**Kctd12b (Potassium channel tetramerisation domain containing 12b) in Mus musculus [Q8C7J6]**

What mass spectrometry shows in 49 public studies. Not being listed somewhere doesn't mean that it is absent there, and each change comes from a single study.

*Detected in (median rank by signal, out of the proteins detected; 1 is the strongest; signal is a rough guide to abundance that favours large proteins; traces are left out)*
astrocytes — rank 420 of 5500 (1 study)
kidney glomerulus — rank 660 of 8800 (1 study)
glomeruli — rank 1200 of 9700 (1 study)
glomerular endothelial cells — rank 960 of 4000 (1 study)
pancreatic islets — rank 2100 of 7200 (2 studies, 1700 to 2500)
splenic red pulp macrophages — rank 2200 of 6400 (1 study)
bone marrow monocytes — rank 1900 of 4100 (1 study)
glomerulus — rank 2100 of 5300 (2 studies, 1900 to 2400)
lung neutrophils — rank 1900 of 3800 (1 study)
gonadal white adipocytes — rank 2700 of 7600 (1 study)
lung — rank 2500 of 6300 (5 studies, 1800 to 4700)
preosteoclasts — rank 2400 of 5600 (1 study)
cardiomyocytes — rank 2400 of 5500 (1 study)
peritoneal macrophages — rank 2800 of 6800 (1 study)
forebrain — rank 2900 of 7600 (1 study)
kidney — rank 3100 of 8200 (3 studies, 3000 to 5900)
liver sinusoidal endothelial cells — rank 2800 of 6500 (1 study)
gonadal adipose tissue — rank 2900 of 6400 (1 study)
bone marrow-derived macrophages — rank 2900 of 6200 (4 studies, 1700 to 3300)
subcutaneous white adipose tissue — rank 3000 of 6100 (1 study)
liver endothelial cells — rank 2600 of 4100 (1 study)
peritoneal exudate cells — rank 3000 of 4700 (1 study)
IMG microglial cells — rank 4000 of 8300 (1 study)
adipose tissue — rank 3600 of 6500 (1 study)
spleen — rank 3900 of 7500 (5 studies, 2700 to 4500)
heart left ventricle — rank 3400 of 5100 (1 study)
heart — rank 3500 of 5700 (6 studies, 3100 to 3900)
brain endothelial cells — rank 3800 of 6400 (2 studies, 3400 to 4200)
microglia — rank 4100 of 6300 (1 study)
hippocampus — rank 4700 of 8400 (1 study)
stomach — rank 4800 of 8000 (2 studies, 4600 to 4900)
liver — rank 4600 of 7400 (7 studies, 1700 to 7000)
bone marrow — rank 4900 of 7600 (2 studies, 4100 to 5800)
brain — rank 5900 of 8800 (2 studies, 4600 to 7200)
embryonic fibroblasts — rank 6200 of 9000 (1 study)

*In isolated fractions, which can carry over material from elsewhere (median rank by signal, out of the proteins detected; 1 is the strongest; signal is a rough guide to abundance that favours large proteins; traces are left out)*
gonadal white adipocytes, culture medium — rank 1700 of 6900 (1 study)
striatum, synaptosomes — rank 1800 of 7800 (1 study)
brain microvessels, microvascular fragments — rank 2400 of 9100 (1 study)

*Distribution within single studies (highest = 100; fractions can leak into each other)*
glomerular endothelial cells 100, podocytes 2, mesangial cells 1
spleen 100, gonadal adipose tissue 89, subcutaneous white adipose tissue 83, heart 57, down to large intestine 22

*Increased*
left ventricle of adult mice; high-fat diet, L-NAME and chronic hypoxia vs standard chow diet: 1.9x (n=5)
right ventricle of adult mice; high-fat diet, L-NAME and chronic hypoxia vs standard chow diet: 2.8x (n=4)
right ventricle of adult mice; chronic hypoxia vs standard chow diet (normoxia): 1.9x (n=4)
right ventricle of adult mice; chronic hypoxia added to high-fat diet and L-NAME vs high-fat diet and L-NAME alone: 2x (n=5)

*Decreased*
medium conditioned for 24 h by gonadal white adipose tissue adipocytes from high-fat-diet-fed mice; medium from Atg7 knockout adipocytes vs medium from wild type adipocytes, both on high-fat diet: 1.5x (n=4)
immortalized adult-derived mouse microglial (IMG) cells; LPS (24 h) vs untreated, in wild type cells: 1.9x (n=3)

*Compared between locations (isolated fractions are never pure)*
Mus musculus bone marrow monocytes; CD11b-high vs CD11b-low precursors, both from control mice: 1.5x higher (n=4)
Mus musculus; brain capillary fraction vs whole brain lysate: 3.2x higher (n=4)
Mus musculus; mesangial cells vs endothelial cells: 73x lower (n=5)
Mus musculus; podocytes vs endothelial cells: 53x lower (n=5)